Rattus norvegicus Dync1li1 (Cytoplasmic dynein 1 light intermediate chain 1) [Q9QXU8]

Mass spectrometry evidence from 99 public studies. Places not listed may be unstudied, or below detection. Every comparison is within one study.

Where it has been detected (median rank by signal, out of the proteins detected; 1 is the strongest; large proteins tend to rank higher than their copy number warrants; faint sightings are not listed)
lateral septum [no. 460 of 3800 (1 study)]
spermatids [no. 520 of 4200 (1 study)]
cerebellar white matter [no. 570 of 4900 (1 study)]
cortical neurons [no. 510 of 3300 (2 studies, 430 to 600)]
visual cortex [no. 390 of 1900 (1 study)]
trigeminal ganglion [no. 620 of 4800 (1 study)]
medial prefrontal cortex [no. 600 of 4500 (1 study)]
cerebellum molecular layer [no. 650 of 5100 (1 study)]
spermatocytes [no. 620 of 4300 (1 study)]
medial amygdala [no. 640 of 4500 (1 study)]
bone marrow mesenchymal stromal cells [no. 830 of 7300 (1 study)]
neurointermediate lobe of pituitary [no. 860 of 7400 (2 studies, 600 to 1100)]
hippocampus [no. 670 of 4400 (9 studies, middle half 610 to 980)]
spinal cord [no. 770 of 5500 (4 studies, 240 to 1200)]
frontal cortex [no. 780 of 5800 (2 studies, 480 to 1100)]
NR8383 cells [no. 800 of 6000 (1 study)]
cardiomyocytes [no. 630 of 3500 (4 studies, 440 to 1100)]
right atrium [no. 810 of 5700 (1 study)]
left atrium [no. 830 of 5600 (1 study)]
INS-1E cells [no. 900 of 6300 (2 studies, 610 to 1200)]
astrocytes [no. 720 of 3700 (1 study)]
left ventricle [no. 920 of 5400 (1 study)]
Sertoli cells [no. 830 of 4400 (1 study)]
cardiac fibroblasts [no. 660 of 2800 (1 study)]
INS-1 832/13 cells [no. 720 of 3200 (1 study)]
kidney tubules [no. 980 of 5900 (1 study)]
neocortex [no. 740 of 3300 (1 study)]
RCS cells [no. 750 of 3400 (1 study)]
brain [no. 730 of 3000 (8 studies, middle half 660 to 980)]
cultured neuronal cells [no. 1100 of 6300 (1 study)]
right ventricle [no. 980 of 5300 (1 study)]
PC12 cells [no. 820 of 3600 (3 studies, 550 to 1200)]
lung [no. 980 of 5100 (3 studies, 960 to 1600)]
glomerulus [no. 1100 of 6200 (1 study)]
nucleus accumbens [no. 1100 of 5900 (2 studies, 800 to 1400)]
INS-1 cells [no. 1200 of 5000 (1 study)]
heart left ventricle [no. 1000 of 3300 (4 studies, 780 to 1500)]
primitive heart tube [no. 1500 of 7100 (1 study)]
heart ventricle [no. 870 of 2100 (1 study)]
cardiomyocyte-neuron co-culture [no. 940 of 2500 (1 study)]
heart [no. 1100 of 3100 (12 studies, middle half 940 to 1200)]
submandibular gland [no. 1300 of 4700 (1 study)]
cerebral cortex [no. 1300 of 3900 (1 study)]
kidney [no. 1300 of 4000 (6 studies, 770 to 1900)]
spinal dorsal horn [no. 850 of 1700 (1 study)]
atrial cardiomyocytes [no. 1400 of 4400 (1 study)]
oligodendrocyte precursor cells [no. 1200 of 3400 (1 study)]
heart primordium [no. 1800 of 7200 (1 study)]
ovary [no. 1100 of 2400 (1 study)]
thymus [no. 1300 of 3800 (1 study)]
prostate [no. 1400 of 3900 (1 study)]
spleen [no. 1100 of 2600 (1 study)]
R28 cells [no. 1400 of 4200 (1 study)]
skeletal muscle [no. 1300 of 2600 (2 studies, 950 to 1700)]
testis [no. 1500 of 3000 (4 studies, 1100 to 1900)]
biotube graft [no. 1100 of 1600 (1 study)]
liver [no. 2000 of 3500 (8 studies, middle half 1400 to 2200)]

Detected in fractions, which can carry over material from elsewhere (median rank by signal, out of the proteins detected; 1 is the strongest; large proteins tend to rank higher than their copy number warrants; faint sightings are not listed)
brain, synaptic vesicles [no. 260 of 3200 (1 study)]
hippocampus, synaptoneurosomes [no. 410 of 3800 (1 study)]
cultured neurons, membranes [no. 330 of 2300 (1 study)]
INS-1E cells, cytoplasm [no. 600 of 6800 (1 study)]
spermatids, manchette [no. 380 of 1700 (1 study)]
hippocampus, synaptosomes [no. 520 of 2100 (1 study)]
INS-1E cells, nucleus [no. 1100 of 9300 (1 study)]
L6 myoblasts, membranes [no. 940 of 6200 (1 study)]
prefrontal cortex, synaptosomes [no. 530 of 1800 (1 study)]
frontal cortex, synaptosomes [no. 1100 of 6700 (1 study)]
striatum, membranes [no. 700 of 2400 (1 study)]
INS-1E cells, membranes [no. 2000 of 9300 (1 study)]

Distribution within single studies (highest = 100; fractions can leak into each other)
brain 100, lung 46, kidney 46, testis 43, down to liver 15
fractions of INS-1E cells: cytoplasm 100, nucleus 52, whole 34, membranes 16

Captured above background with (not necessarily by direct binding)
anti-AKAP2 immunoprecipitations from primary rat cardiac fibroblasts | AKAP2 immunoprecipitation vs control IgG | quantified only in AKAP2 IP (n=3)
streptavidin pull-downs from adult rat cardiomyocytes expressing Cavβ2b-V5-APEX2, treated with biotin-phenol | biotinylated (+H2O2) vs non-activated (-H2O2) Cavβ2b-APEX2 pull-down | quantified only in with H2O2 (n=3)

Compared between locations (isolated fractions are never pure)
Rattus norvegicus brain | synaptic vesicle fraction vs synaptosome fraction | 2.9× lower (n=3)
Rattus norvegicus | brain vs liver | 3.5× higher (n=3)
Rattus norvegicus INS-1E cells | cytoplasm vs total lysate | 2.2× higher (n=3)
Rattus norvegicus INS-1E cells | membrane fraction vs total lysate | 2.5× lower (n=3)
Rattus norvegicus | liver vs brain | 6.9× lower (n=8, technical repeats)
Rattus norvegicus | testis vs liver, both fresh frozen | 3× higher (n=4)
Rattus norvegicus | testis vs liver | 2.2× higher (n=3)

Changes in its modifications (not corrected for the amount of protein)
S405 phosphorylation (Q9QXU8): differentiated rat L6 myotubes | DNP vs untreated | 2.9× lower (n=4)
S405 phosphorylation (Q9QXU8): differentiated rat L6 myotubes | aripiprazole vs untreated | 1.9× lower (n=4)
S414 phosphorylation (Q9QXU8): differentiated rat L6 myotubes | DNP vs untreated | 2.1× higher (n=4)
S414 phosphorylation (Q9QXU8): differentiated rat L6 myotubes | aripiprazole vs untreated | 1.7× higher (n=4)
S414 phosphorylation (Q9QXU8): differentiated rat L6 myotubes | hyperosmotic stress vs untreated | 5.8× higher (n=3)
S421 phosphorylation (Q9QXU8): differentiated rat L6 myotubes | DNP vs untreated | 3× lower (n=4)
S421 phosphorylation (Q9QXU8): differentiated rat L6 myotubes | aripiprazole vs untreated | 2× lower (n=4)
S421 phosphorylation (Q9QXU8): differentiated rat L6 myotubes | hyperosmotic stress vs untreated | 3.2× higher (n=3)